# AAMP (Angio-associated migratory cell protein), Homo sapiens (entries 1 to 213 of 639)

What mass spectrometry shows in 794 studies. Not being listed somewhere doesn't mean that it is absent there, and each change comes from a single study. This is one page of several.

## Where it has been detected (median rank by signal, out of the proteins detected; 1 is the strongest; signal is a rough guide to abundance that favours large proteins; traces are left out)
* OV81.2 cells	no. 710 of 7200 (1 study)
* brain organoids (Homo sapiens with Oropouche virus)	no. 680 of 5200 (1 study)
* Merkel cell carcinoma xenograft tumor (Homo sapiens with Mus musculus)	no. 1100 of 11000 (1 study)
* giant cell tumor of bone cells	no. 1200 of 7000 (1 study)
* 143B cells	no. 1000 of 4500 (1 study)
* Flp-In 293 cells	no. 1300 of 7700 (1 study)
* 1321N1 cells	no. 1700 of 11000 (1 study)
* blastocyst	no. 1200 of 5800 (1 study)
* SK-MEL-28 cells	no. 1700 of 11000 (1 study)
* lymphoma cell lines	no. 1600 of 9100 (1 study)
* osteosarcoma cells	no. 1400 of 7100 (1 study)
* LGG275 astrocytoma cells	no. 1200 of 5300 (1 study)
* BLM cells	no. 1500 of 7700 (1 study)
* trophectoderm-like cells	no. 1600 of 8600 (1 study)
* MNT-1 cells	no. 1300 of 5800 (2 studies, 1000 to 1600)
* NIH:OVCAR-3 cells	no. 1200 of 4900 (1 study)
* bone marrow mesenchymal stem cells	no. 1500 of 7100 (1 study)
* LPS141 cells	no. 1500 of 6600 (1 study)
* Caco-2 cells	no. 1300 of 5200 (5 studies, 1100 to 1700)
* AC16 cells (Homo sapiens with Severe acute respiratory syndrome coronavirus 2)	no. 1200 of 4400 (1 study)
* HK-2 cells (Homo sapiens with Severe acute respiratory syndrome coronavirus 2)	no. 1200 of 4300 (1 study)
* HEK293 Flp-In cells	no. 1700 of 8400 (1 study)
* EGI-1 cells	no. 1400 of 5800 (1 study)
* trophoblast stem cells	no. 1400 of 5200 (2 studies, 1300 to 1400)
* HEK293A cells	no. 1300 of 4400 (1 study)
* SK-N-SH cells (Homo sapiens with Severe acute respiratory syndrome coronavirus 2)	no. 1300 of 4600 (1 study)
* SK-MEL-2 cells	no. 1600 of 6600 (1 study)
* A2780 cells	no. 1700 of 7300 (3 studies, 1500 to 1900)
* H9 embryonic stem cells	no. 1300 of 4600 (1 study)
* colon cancer cells	no. 1500 of 6100 (1 study)
* AC16 cells	no. 1600 of 6500 (2 studies, 1400 to 1800)
* OVCAR-3 cells	no. 1800 of 8700 (2 studies, 1500 to 2200)
* telencephalic organoids	no. 1500 of 5900 (1 study)
* Huh7 cells (Homo sapiens with MERS coronavirus)	no. 1700 of 6900 (1 study)
* LX-2 cells	no. 1700 of 7300 (2 studies, 1500 to 2000)
* skeletal muscle fibers	no. 1100 of 3200 (1 study)
* SEM cells	no. 1800 of 8100 (1 study)
* RKO cells	no. 1500 of 5600 (8 studies, middle half 1300 to 1900)
* SK-MEL-147 cells	no. 1800 of 8000 (1 study)
* induced pluripotent stem cells	no. 1800 of 7500 (16 studies, middle half 1600 to 2100)
* HEK293T cells	no. 1500 of 5400 (44 studies, middle half 1200 to 2000)
* SCaBER cells	no. 1500 of 5400 (1 study)
* BeWo b30 cells	no. 1400 of 4000 (1 study)
* QBI-293 cells	no. 1800 of 7000 (1 study)
* pluripotent stem cells	no. 1600 of 5600 (1 study)
* HEK293 cells	no. 1700 of 6000 (47 studies, middle half 1400 to 2100)
* pancreatic cancer cells	no. 1800 of 7000 (2 studies, 1300 to 2400)
* H1299 cells	no. 1900 of 7500 (2 studies, 780 to 3000)
* Jurkat cells	no. 1800 of 6300 (16 studies, middle half 1500 to 2200)
* HMC3 cells	no. 2000 of 8100 (2 studies, 1100 to 2900)
* RT-112 cells	no. 1100 of 2600 (2 studies, 490 to 1800)
* WM239A cells	no. 1900 of 7200 (1 study)
* Flp-In T-REx 293 cells	no. 2000 of 8300 (1 study)
* choroid plexus organoids	no. 1800 of 6300 (1 study)
* ECRF24 cells	no. 1300 of 3300 (1 study)
* LNCaP AI cells	no. 1900 of 6700 (1 study)
* HPAC cells	no. 1800 of 6100 (1 study)
* PSN1 cells	no. 2200 of 8900 (1 study)
* SW480 cells	no. 1900 of 6700 (8 studies, middle half 1600 to 2100)
* MO3.13 cells	no. 1200 of 2600 (2 studies, 1100 to 1300)
* NT2-D1 cells	no. 1600 of 4800 (1 study)
* T-ALL cells	no. 2100 of 7500 (1 study)
* colorectal tumor	no. 2400 of 10000 (1 study)
* patient-derived tumoroids	no. 1900 of 6600 (1 study)
* HaCaT cells (Homo sapiens with Human alphaherpesvirus 1)	no. 1800 of 5800 (1 study)
* ACHN cells	no. 1400 of 3400 (1 study)
* RD cells	no. 2100 of 7700 (2 studies, 1900 to 2400)
* mammary epithelial and breast cancer cell lines	no. 1600 of 4300 (1 study)
* Caco-2 cells (Homo sapiens with Severe acute respiratory syndrome coronavirus 2)	no. 1700 of 5100 (4 studies, 1200 to 1800)
* osteoblasts	no. 2100 of 7100 (1 study)
* ES-2 cells	no. 1700 of 4800 (1 study)
* NCI-H1650 cells	no. 1400 of 3300 (1 study)
* SUP-T1 cells	no. 1400 of 3100 (1 study)
* Caki-2 cells	no. 1400 of 3300 (1 study)
* CCRF-CEM cells	no. 1500 of 3600 (1 study)
* SCC13 cells	no. 1600 of 4400 (1 study)
* LS1034 cells	no. 2200 of 7900 (1 study)
* A431 cells	no. 2200 of 7900 (3 studies, 2200 to 3000)
* U1 cells (Homo sapiens with Human immunodeficiency virus 1)	no. 2000 of 6400 (1 study)
* Caki-1 cells	no. 1500 of 3400 (1 study)
* astrocytes	no. 1400 of 3200 (2 studies, 1400 to 1500)
* HepG2 cells	no. 2000 of 6000 (18 studies, middle half 1600 to 2500)
* embryonic stem cells	no. 2300 of 8100 (4 studies, 1300 to 3600)
* MOLM-13 cells	no. 2000 of 5800 (3 studies, 1100 to 3200)
* T-REx-293 cells	no. 2200 of 7100 (2 studies, 1800 to 2600)
* NCI-H23 cells	no. 1900 of 5400 (2 studies, 1000 to 2800)
* HUVEC-CS cells	no. 2000 of 5900 (1 study)
* OV231 cells	no. 2200 of 7200 (1 study)
* T cells	no. 1700 of 4200 (2 studies, 1500 to 1900)
* stem cell-derived cerebral organoids	no. 2000 of 5600 (1 study)
* SIG-M5 cells	no. 2000 of 5800 (1 study)
* K562 cells	no. 2100 of 6100 (21 studies, middle half 1500 to 2700)
* HCT116 cells	no. 2000 of 5400 (29 studies, middle half 1700 to 2500)
* epidermis of skin equivalent	no. 1600 of 3700 (1 study)
* HL-60 cells	no. 2000 of 5500 (4 studies, 930 to 3000)
* hematopoietic stem cells	no. 1600 of 3500 (1 study)
* EOL-1 cells	no. 2100 of 5900 (1 study)
* Hs 578T cells	no. 2000 of 5500 (1 study)
* SW620 cells	no. 2200 of 6700 (4 studies, 1600 to 2300)
* ovarian clear cell carcinoma cells	no. 2100 of 6100 (1 study)
* pancreatic stellate cells	no. 1800 of 4200 (1 study)
* Panc 10.05 cells	no. 2000 of 5500 (1 study)
* BT-474 cells	no. 2100 of 5800 (4 studies, 1500 to 2600)
* MCF-7 cells	no. 2000 of 5200 (26 studies, middle half 1900 to 2200)
* SW1463 cells	no. 2600 of 8600 (1 study)
* MIA PaCa-2 cells	no. 2100 of 6100 (9 studies, middle half 2000 to 2700)
* THP-1 cells	no. 2100 of 5900 (12 studies, middle half 2000 to 2500)
* UT-7 cells	no. 2100 of 5900 (1 study)
* skin	no. 1800 of 4100 (2 studies, 1400 to 2100)
* WaGa cells (Homo sapiens with Merkel cell polyomavirus)	no. 1800 of 4200 (1 study)
* U-87 MG cells	no. 2500 of 7900 (2 studies, 2300 to 2700)
* PEER cells	no. 1600 of 3400 (1 study)
* OCI cells	no. 1500 of 2900 (1 study)
* KM12L4a cells	no. 2100 of 5600 (1 study)
* HLE-B3 cells	no. 1900 of 4600 (1 study)
* MV4-11 cells	no. 2300 of 6300 (6 studies, 1100 to 2900)
* 293T cells (Homo sapiens with Severe acute respiratory syndrome coronavirus 2)	no. 2500 of 7600 (1 study)
* RC-K8 cells	no. 2500 of 7800 (1 study)
* LS174T cells	no. 2000 of 4700 (2 studies, 1500 to 2500)
* Huh7 cells (Homo sapiens with SARS coronavirus)	no. 2300 of 6500 (1 study)
* A-498 cells	no. 2100 of 5300 (2 studies, 1500 to 2700)
* KG-1a cells	no. 2200 of 6000 (1 study)
* NCI-H2030 cells	no. 2200 of 5600 (2 studies, 2100 to 2200)
* HPNE cells	no. 2000 of 4900 (1 study)
* tear fluid	no. 1600 of 3200 (2 studies, 1200 to 2100)
* naive pluripotent stem cells	no. 1900 of 4300 (1 study)
* P12-ICHIKAWA cells	no. 1700 of 3300 (1 study)
* EBC-1 cells	no. 2400 of 7100 (1 study)
* SK-N-BE(2)-C cells	no. 2000 of 4700 (1 study)
* MEG-01 cells	no. 2500 of 7300 (2 studies, 2400 to 2600)
* pancreatic duct-like organoids	no. 2100 of 5000 (2 studies)
* 293T cells	no. 2200 of 5400 (2 studies, 1800 to 2500)
* urothelial tumor cells	no. 1800 of 3700 (1 study)
* skeletal muscle	no. 2100 of 4900 (2 studies, 1300 to 2900)
* HMEC-1 cells	no. 1700 of 3300 (1 study)
* NCI-H292 cells	no. 2300 of 6000 (1 study)
* MOLT-4 cells	no. 2200 of 5600 (2 studies, 2200 to 2300)
* MelJuSo cells	no. 2400 of 6700 (1 study)
* BJ-5ta cells	no. 2400 of 6400 (1 study)
* HT-1080 cells	no. 2400 of 6600 (4 studies, 1800 to 2500)
* Panc-1 cells	no. 2400 of 6200 (6 studies, 1300 to 2900)
* KG-1 cells	no. 2300 of 6000 (1 study)
* NCI-H1975 cells	no. 2700 of 7900 (1 study)
* SW1990 cells	no. 2500 of 7000 (1 study)
* T24 cells	no. 2300 of 5700 (3 studies, 430 to 2400)
* Huh7 cells	no. 2600 of 7500 (8 studies, middle half 1900 to 3400)
* A375R cells	no. 2300 of 5600 (1 study)
* neural progenitor cells	no. 2600 of 7300 (3 studies, 2300 to 3100)
* cerebral organoids	no. 2500 of 6800 (5 studies, 1500 to 4300)
* neural stem cells	no. 2800 of 8400 (2 studies, 2500 to 3200)
* T47D cells	no. 2200 of 5200 (6 studies, 1400 to 2400)
* Ramos cells	no. 2300 of 5500 (4 studies, 2000 to 2500)
* cholangiocytes	no. 2700 of 7500 (1 study)
* HAP1 cells	no. 2600 of 7100 (11 studies, middle half 2300 to 3400)
* A375 cells	no. 2400 of 6000 (12 studies, middle half 2300 to 2900)
* SW48 cells	no. 1800 of 3400 (1 study)
* U2OS cells	no. 2400 of 5900 (12 studies, middle half 1800 to 2600)
* SKM-1 cells	no. 2400 of 6000 (1 study)
* SH-SY5Y cells	no. 2700 of 7500 (12 studies, middle half 2300 to 3200)
* ML-2 cells	no. 2400 of 5800 (1 study)
* prostate cancer cells	no. 3100 of 9600 (1 study)
* NCI-H1568 cells	no. 2600 of 7200 (1 study)
* Calu-3 cells	no. 2700 of 7400 (2 studies, 2300 to 3100)
* A549 cells (Homo sapiens with Influenza A virus)	no. 2900 of 8600 (3 studies, 1400 to 5500)
* DU145 cells	no. 2500 of 6200 (2 studies, 1100 to 3900)
* NCH82 cells	no. 1600 of 2600 (1 study)
* PLB-985 cells	no. 2400 of 5900 (1 study)
* HSB-2 cells	no. 1800 of 3300 (1 study)
* Calu-3 cells (Homo sapiens with Severe acute respiratory syndrome coronavirus 2)	no. 2700 of 7400 (3 studies, 2400 to 2800)
* SNU-C5 cells (Homo sapiens with Escherichia coli)	no. 3000 of 9100 (1 study)
* A549 cells (Homo sapiens with Influenza B virus)	no. 2300 of 5300 (1 study)
* PC-3 cells	no. 2600 of 6600 (8 studies, middle half 2000 to 2900)
* rectal cancer	no. 2000 of 4000 (1 study)
* HMy2.C1R cells	no. 2800 of 7700 (1 study)
* glioma stem cells	no. 2900 of 8500 (2 studies, 2700 to 3200)
* iPS cells	no. 2100 of 4300 (3 studies, 1600 to 2800)
* NLF cells	no. 1900 of 3600 (1 study)
* skin organoid epidermis	no. 2700 of 7100 (1 study)
* NB4 cells	no. 2300 of 4900 (2 studies, 2000 to 2500)
* glioblastoma stem cells	no. 1900 of 3400 (1 study)
* HEK293T cells (Homo sapiens with Severe acute respiratory syndrome coronavirus 2)	no. 2300 of 5200 (1 study)
* AGS cells	no. 2300 of 5300 (3 studies, 1800 to 2700)
* RPE1 cells	no. 2300 of 5100 (2 studies, 2100 to 2600)
* Huh-7 Lunet cells	no. 1700 of 2700 (1 study)
* HepAD38 cells	no. 2100 of 4400 (1 study)
* Huh7 cells (Homo sapiens with Severe acute respiratory syndrome coronavirus 2)	no. 2500 of 5900 (2 studies, 1900 to 3100)
* SNU-C5 cells	no. 2900 of 8000 (1 study)
* hESC-derived organoids	no. 2700 of 7200 (1 study)
* OVCAR-8 cells	no. 2600 of 6300 (2 studies, 2100 to 3100)
* HEL92.1.7 cells	no. 2500 of 5800 (1 study)
* iPSC-derived cardiomyocyte differentiation culture	no. 2200 of 4400 (1 study)
* iPSC-derived myoblasts	no. 2500 of 5700 (1 study)
* LN-18 cells	no. 1600 of 2300 (1 study)
* cultured cancer cells	no. 3000 of 8300 (1 study)
* iPSC-derived astrocytes (Homo sapiens with JC polyomavirus)	no. 2900 of 7600 (1 study)
* Ewing sarcoma cells	no. 2800 of 7300 (1 study)
* LM2 cells	no. 2900 of 7400 (1 study)
* HaCaT cells	no. 3000 of 8400 (3 studies, 1800 to 3700)
* luminal progenitor cells	no. 2600 of 5800 (1 study)
* placenta barrier model	no. 2800 of 7000 (1 study)
* HPB-ALL cells	no. 1900 of 3200 (1 study)
* THP-1 cells (Homo sapiens with Semliki Forest virus)	no. 2400 of 4900 (1 study)
* PeTa cells	no. 2100 of 3700 (1 study)
* OCI-AML2 cells	no. 2500 of 5200 (2 studies, 2300 to 2600)
* retinal pigment epithelium	no. 2900 of 7100 (1 study)
* MDA-MB-231 cells	no. 2400 of 5100 (25 studies, middle half 1800 to 2800)
* MCF10A cells	no. 2900 of 7200 (5 studies, 2300 to 4300)
* MOLT-16 cells	no. 2000 of 3400 (1 study)
* A549 cells	no. 2900 of 7100 (20 studies, middle half 2500 to 3100)
* SNU-387 cells	no. 2700 of 6300 (2 studies, 2600 to 2800)
* embryoid bodies	no. 2900 of 7200 (1 study)
* GP2d cells	no. 2700 of 6200 (1 study)
* U937 cells	no. 2600 of 5800 (5 studies, 120 to 3500)